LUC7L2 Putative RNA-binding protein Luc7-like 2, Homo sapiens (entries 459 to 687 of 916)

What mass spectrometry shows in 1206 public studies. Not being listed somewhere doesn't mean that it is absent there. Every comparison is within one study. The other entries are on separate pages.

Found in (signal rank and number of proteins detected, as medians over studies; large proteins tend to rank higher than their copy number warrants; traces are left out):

- T47D cells [#1300 of 4300 (8 studies, middle half 1100 to 1600)]
- HCC1937 cells [#1200 of 4100 (1 study)]
- DU145 cells [#1500 of 6200 (2 studies, 1400 to 1700)]
- iPSC-derived podocytes [#1100 of 3400 (1 study)]
- lung adenocarcinoma cells [#1700 of 7100 (2 studies, 1100 to 2200)]
- Huh-7 Lunet cells [#1000 of 2700 (1 study)]
- LPS141 cells [#1600 of 6600 (1 study)]
- glioblastoma cells [#1600 of 6400 (5 studies, 710 to 2200)]
- myotubes [#1200 of 3500 (2 studies, 980 to 1400)]
- placenta barrier model [#1700 of 7000 (1 study)]
- myoblasts [#1000 of 2700 (2 studies, 990 to 1100)]
- testis [#1500 of 5700 (1 study)]
- HFFF2 cells [#1700 of 6700 (1 study)]
- maternal-fetal contact region [#710 of 1200 (1 study)]
- endothelial cells [#1300 of 4300 (1 study)]
- VM-Cub-1 cells [#1000 of 2400 (1 study)]
- H226 cells [#1200 of 3100 (1 study)]
- UMRC-2 cells [#1000 of 2400 (1 study)]
- fibroblasts [#1600 of 5700 (4 studies, 910 to 3200)]
- breast [#1600 of 5900 (3 studies, 690 to 2700)]
- tumor-associated macrophages [#1400 of 4700 (2 studies, 1200 to 1600)]
- neuroepithelial stem cells [#1200 of 3200 (1 study)]
- skeletal muscle organoids [#630 of 920 (1 study)]
- iPS cells [#1200 of 3400 (5 studies, 530 to 1500)]
- iPSC-derived cardiomyocytes [#1200 of 3300 (7 studies, 700 to 2600)]
- UPMM2 cells [#1100 of 3000 (1 study)]
- menstrual blood-derived mesenchymal stem cells [#750 of 1300 (1 study)]
- exocrine pancreas [#1600 of 5800 (2 studies, 1000 to 2200)]
- skin tumor [#1700 of 6500 (1 study)]
- cardiac fibroblasts [#1200 of 3200 (2 studies, 1000 to 1400)]
- HCA2 fibroblasts [#940 of 2000 (1 study)]
- oral squamous cell carcinoma [#1400 of 4600 (1 study)]
- granulosa cells [#1300 of 4000 (4 studies, 1000 to 1700)]
- cardiac organoids [#1200 of 3400 (1 study)]
- synovial fibroblasts [#1400 of 4100 (2 studies)]
- skin fibroblasts [#1300 of 3700 (6 studies, 530 to 2100)]
- ileum [#1300 of 3500 (1 study)]
- pancreatic duct-like organoids [#1500 of 5200 (2 studies, 450 to 2600)]
- synovial membrane [#1800 of 7000 (1 study)]
- Patu-T cells [#1100 of 2800 (1 study)]
- C-33 A cells [#800 of 1400 (1 study)]
- JHOC-5 cells [#1800 of 6900 (2 studies, 1400 to 2200)]
- melanoma tumor [#1100 of 2700 (1 study)]
- 3D bone model [#1300 of 3300 (1 study)]
- pancreatic islets [#1700 of 5800 (2 studies, 970 to 2400)]
- thoracic aorta [#1800 of 6800 (1 study)]
- differentiated neural progenitor cells [#1700 of 5900 (1 study)]
- prostate tumor xenograft [#860 of 1500 (1 study)]
- NCI-H292 cells [#1000 of 2000 (1 study)]
- cancer-associated fibroblasts [#1800 of 6700 (2 studies, 1300 to 2400)]
- epithelial cells [#1200 of 2900 (1 study)]
- epithelium overlying fibroblastic foci [#1100 of 2500 (1 study)]
- monocyte-derived mature dendritic cells (Homo sapiens with Human alphaherpesvirus 1) [#1400 of 3900 (1 study)]
- HK-2 cells [#1500 of 4600 (2 studies, 340 to 2700)]
- foreskin fibroblasts [#1200 of 3000 (3 studies, 890 to 1500)]
- monocyte-derived mature dendritic cells (Homo sapiens with Human alphaherpesvirus 2) [#1400 of 3900 (1 study)]
- HGEK-16 gingival keratinocytes (Homo sapiens with Aggregatibacter actinomycetemcomitans) [#1300 of 3300 (1 study)]
- cholangiocytes [#2000 of 7500 (1 study)]
- SW1710 cells [#1200 of 2500 (1 study)]
- skull [#1600 of 5100 (1 study)]
- iPSC-derived neural cells [#2100 of 8300 (1 study)]
- ES-2 cells [#1600 of 4800 (1 study)]
- 143B cells [#1600 of 4500 (1 study)]
- pancreatic tumor epithelium [#1300 of 3200 (1 study)]
- glioblastoma stem cells [#1300 of 2900 (2 studies, 970 to 1600)]
- urinary bladder [#1600 of 4600 (1 study)]
- MDA-MB-231-LM2 cells [#1800 of 5600 (1 study)]
- astrocytes [#1500 of 4000 (3 studies, 1000 to 2000)]
- HSC-6 cells [#1300 of 3200 (1 study)]
- teratoma [#1400 of 3400 (1 study)]
- nasal mucosa [#1500 of 4000 (1 study)]
- kidney tubulointerstitium [#2000 of 6800 (1 study)]
- mature monocyte-derived dendritic cells (Homo sapiens with human herpesvirus 2) [#1500 of 3800 (1 study)]
- mature monocyte-derived dendritic cells (Homo sapiens with human herpesvirus 1) [#1500 of 3800 (1 study)]
- monocyte-derived macrophages [#1700 of 5000 (6 studies, 1300 to 2000)]
- colon mucosa [#1700 of 4900 (1 study)]
- trophectoderm stem cells [#1300 of 3000 (1 study)]
- right atrium [#1700 of 5200 (1 study)]
- HGEK-16 gingival keratinocytes (Homo sapiens with Aggregatibacter aphrophilus) [#1400 of 3300 (1 study)]
- internal thoracic artery endothelial cells [#1300 of 3000 (1 study)]
- skin [#1400 of 3400 (9 studies, middle half 1300 to 1800)]
- esophageal epithelium [#1200 of 2500 (1 study)]
- heart left ventricle [#2000 of 6800 (2 studies, 1400 to 2600)]
- iPSC-derived neuronal cells [#2100 of 7600 (1 study)]
- CaOV3 cells [#1700 of 5000 (1 study)]
- intestine [#1200 of 2400 (2 studies, 1100 to 1300)]
- OE33 cells [#1800 of 5500 (1 study)]
- lung [#1600 of 4000 (8 studies, middle half 1200 to 1800)]
- pancreatic stellate cells [#1300 of 2800 (2 studies, 890 to 1700)]
- SiHa cells [#950 of 1400 (1 study)]
- colon [#1700 of 4400 (6 studies, 930 to 4400)]
- hippocampal graft (Homo sapiens with Mus musculus) [#2200 of 7600 (1 study)]
- SUIT-2.028 cells [#1100 of 1700 (1 study)]
- olfactory neuroepithelial cells [#1400 of 2900 (1 study)]
- urothelial tumor cells [#1500 of 3700 (1 study)]
- iPSC-derived endothelial cells [#2100 of 6700 (1 study)]
- mature monocyte-derived dendritic cells [#1600 of 3800 (1 study)]
- monocyte-derived mature dendritic cells [#1600 of 3900 (1 study)]
- AGS cells [#1900 of 5300 (3 studies, 1300 to 1900)]
- colorectal adenoma [#1900 of 5200 (2 studies, 1700 to 2000)]
- KYSE-270 cells [#2300 of 8300 (1 study)]
- cervical squamous cell carcinoma cells [#2100 of 6300 (1 study)]
- coronary artery smooth muscle cells [#1600 of 3600 (2 studies, 1200 to 1900)]
- intestinal organoid monolayers (Homo sapiens with microbial community) [#2100 of 6300 (1 study)]
- HGEK-16 gingival keratinocytes (Homo sapiens with Aggregatibacter aphrophilus with Aggregatibacter actinomycetemcomitans) [#1500 of 3300 (1 study)]
- blastocyst [#2000 of 5800 (1 study)]
- fibroblastic foci [#1400 of 2700 (1 study)]
- blood neutrophils [#1600 of 3500 (10 studies, middle half 1400 to 1700)]
- colon organoids [#1500 of 3300 (3 studies, 480 to 1700)]
- liver [#1800 of 4700 (17 studies, middle half 1400 to 2300)]
- differentiated neurons [#1500 of 3200 (1 study)]
- meningioma [#1200 of 2100 (1 study)]
- HGEK-16 gingival keratinocytes [#1500 of 3100 (1 study)]
- Huh7 cells (Homo sapiens with SARS coronavirus) [#2200 of 6500 (1 study)]
- perirhinal cortex [#1900 of 4900 (1 study)]
- hTERT-BJ-5ta fibroblasts [#1300 of 2300 (1 study)]
- Purkinje cells [#1600 of 3400 (1 study)]
- SK-N-BE(2) cells [#2200 of 6600 (2 studies, 1300 to 3100)]
- SGBS preadipocytes [#1400 of 2600 (1 study)]
- MUTZ-3 cells [#1800 of 4200 (1 study)]
- bile duct [#1900 of 4600 (1 study)]
- C3A cells [#1600 of 3400 (1 study)]
- primary hepatocytes [#2000 of 5400 (2 studies, 2000 to 2100)]
- white matter [#2000 of 5200 (2 studies, 1700 to 2300)]
- SNU-387 cells [#2200 of 6300 (2 studies, 1300 to 3100)]
- kidney [#1800 of 4200 (4 studies, 630 to 2400)]
- bone marrow mesenchymal stromal cells [#2000 of 4800 (2 studies, 1500 to 2400)]
- HepaRG cells [#1300 of 2200 (3 studies, 930 to 1400)]
- A1847 cells [#1900 of 4400 (1 study)]
- meninges [#1400 of 2400 (1 study)]
- urothelial tumoroids [#1800 of 3800 (1 study)]
- myospheres [#1400 of 2500 (1 study)]
- A549-ACE2 cells [#2200 of 5700 (2 studies, 390 to 3900)]
- tumor interstitial fluid [#1400 of 2200 (1 study)]
- HepAD38 cells [#1900 of 4400 (1 study)]
- cerebellum [#1800 of 3700 (3 studies, 1200 to 2200)]
- thyroid [#1300 of 1900 (1 study)]
- NIH:OVCAR-3 cells [#2100 of 4900 (1 study)]
- kidney tubules [#2100 of 5000 (1 study)]
- Caki-1 cells [#1400 of 2200 (1 study)]
- amniotic fluid cells [#1600 of 2700 (1 study)]
- ovarian clear cell carcinoma cells [#2300 of 6100 (1 study)]
- anterior lens capsule [#2200 of 5500 (1 study)]
- 1411H cells [#1400 of 2100 (1 study)]
- pheochromocytoma cells [#1800 of 3600 (1 study)]
- A549-ACE2 cells (Homo sapiens with Severe acute respiratory syndrome coronavirus 2) [#2300 of 5700 (2 studies, 400 to 4300)]
- thrombus [#1500 of 2300 (1 study)]
- high-grade glioma [#1800 of 3500 (2 studies, 1600 to 2100)]
- OMM2.3 cells [#1800 of 3300 (1 study)]
- paraganglioma [#1900 of 3500 (1 study)]
- skeletal muscle [#2000 of 3800 (2 studies, 1700 to 2300)]
- monocytes (Homo sapiens with Zika virus) [#1700 of 2800 (1 study)]
- CA1 region of hippocampus [#2400 of 5300 (1 study)]
- OCI-AML2 cells [#2200 of 4400 (1 study)]
- left ventricle myocardium [#1700 of 2800 (1 study)]
- interventricular septum [#2400 of 5400 (1 study)]
- mitral valve [#1800 of 3000 (1 study)]
- gingival crevicular fluid (Homo sapiens with microbial community) [#1600 of 2500 (1 study)]
- jejunal enterocytes [#2600 of 6200 (1 study)]
- cultured breast cell line [#2800 of 6900 (1 study)]
- RERF-LC-KJ cells [#1900 of 3300 (1 study)]
- hippocampus [#2400 of 5000 (2 studies, 2300 to 2500)]
- myocardium [#2700 of 6000 (1 study)]
- TIG-3 cells [#2800 of 6700 (1 study)]
- cerebral cortex [#2600 of 5600 (3 studies, 2500 to 3400)]
- left ventricle [#2700 of 6200 (3 studies)]
- mesangial cells [#2900 of 6800 (1 study)]
- adipocytes [#1900 of 3000 (1 study)]
- CHLA-266 cells [#1800 of 2700 (1 study)]
- Tig120 fibroblasts [#2100 of 3500 (1 study)]
- femoral artery [#2200 of 3600 (1 study)]
- macrophages [#2200 of 3600 (2 studies, 1700 to 2600)]
- jejunal enteroids [#2900 of 6700 (1 study)]
- intracellular in epithelial cells (Pseudomonas aeruginosa with Homo sapiens) [#2400 of 4200 (1 study)]
- 1BR3-hTERT cells [#3200 of 7400 (1 study)]
- jejunal mucosa [#3000 of 6400 (1 study)]
- CuFi-5 cells [#2200 of 3700 (1 study)]
- stratum corneum [#2200 of 3500 (1 study)]
- adrenal gland [#3200 of 6900 (2 studies, 1300 to 5000)]
- hepatocyte spheroids [#2100 of 3100 (1 study)]
- RH36 cells [#2500 of 4300 (1 study)]
- skeletal muscle myotubes [#2400 of 3600 (1 study)]
- brainstem [#2500 of 4000 (1 study)]
- soleus muscle [#2400 of 3600 (1 study)]
- transplanted colon organoids [#2800 of 4700 (1 study)]
- substantia nigra [#3000 of 5200 (1 study)]
- premotor cortex [#2600 of 3700 (1 study)]
- temporal cortex [#3200 of 5300 (1 study)]
- colon goblet cells [#3600 of 6800 (1 study)]
- heart [#2900 of 4200 (3 studies, 800 to 3100)]
- bone marrow mesenchymal stem cells [#3400 of 5500 (2 studies, 2200 to 4700)]
- SK-N-BE(2) cells (Homo sapiens with Human alphaherpesvirus 3) [#3700 of 5600 (1 study)]
- HFFF-TERT fibroblasts (Homo sapiens with human cytomegalovirus) [#3800 of 5800 (1 study)]
- germinal vesicle oocytes [#3900 of 6000 (1 study)]
- osteosarcoma cells [#4500 of 7100 (1 study)]
- giant cell tumor of bone cells [#4700 of 7000 (1 study)]
- GP2d cells [#4700 of 6700 (1 study)]

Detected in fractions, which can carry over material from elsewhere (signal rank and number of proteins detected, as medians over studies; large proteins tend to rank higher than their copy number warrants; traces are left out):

- KU812 cells, RNA-binding proteome [#12 of 1400 (1 study)]
- HEK293F cells, nucleus [#100 of 5100 (1 study)]
- HEp3 xenograft tumor, extracellular matrix (Homo sapiens with Mus musculus) [#44 of 180 (1 study)]
- T128 cells, cell surface [#180 of 2800 (1 study)]
- U2OS cells, SDS-insoluble fraction [#120 of 1000 (1 study)]
- HEK293T cells, SDS-insoluble fraction [#69 of 280 (1 study)]
- CD4+ T cells, cell surface [#96 of 420 (1 study)]
- HEK293F cells, cytoplasm [#390 of 5700 (1 study)]
- KM12L4a cells, culture medium [#280 of 2700 (1 study)]
- HEK293 cells, nucleoplasm [#330 of 3700 (2 studies, 140 to 530)]
- HEK293F cells, cytosol [#300 of 2900 (1 study)]
- engineered vascular tissue, ECM-enriched extract (guanidine) [#510 of 7800 (1 study)]
- HEK293 cells, Sarkosyl-soluble fraction [#330 of 3300 (1 study)]
- SH-SY5Y cells, cell surface [#280 of 2300 (1 study)]
- HF-TERT fibroblasts, cell surface (Homo sapiens with human cytomegalovirus) [#250 of 1700 (1 study)]
- SU-DHL-5 cells, chromatin [#360 of 3400 (1 study)]
- KBM-7 cells, chromatin [#350 of 3200 (1 study)]
- IMR-90 cells, soluble fraction [#600 of 7100 (1 study)]
- NALM-6 cells, SMA-resistant membranes [#170 of 580 (1 study)]
- HL-60 cells, SMA-resistant membranes [#270 of 1400 (1 study)]
- Jurkat cells, extracellular vesicles [#300 of 1600 (1 study)]
- HaCaT cells, cell surface [#250 of 1100 (1 study)]
- HEK293 cells, cytosol [#460 of 3500 (1 study)]
- MCF7 cells, extracellular vesicles [#410 of 2600 (1 study)]
- HEK293 cells, extracellular vesicles [#220 of 770 (1 study)]
- IMR-90 cells, insoluble fraction [#690 of 7300 (1 study)]
- BV-173 cells, cell surface [#420 of 2500 (1 study)]
- N/TERT keratinocytes, cell surface [#460 of 2800 (1 study)]
- H1299 cells, nuclear inclusions [#500 of 3300 (1 study)]
- MDA-MB-231 cells, extracellular vesicles [#370 of 1800 (1 study)]
- SUP-B15 cells, cell surface [#430 of 2300 (1 study)]
- RPMI 8226 cells, cell surface [#480 of 2900 (2 studies, 430 to 530)]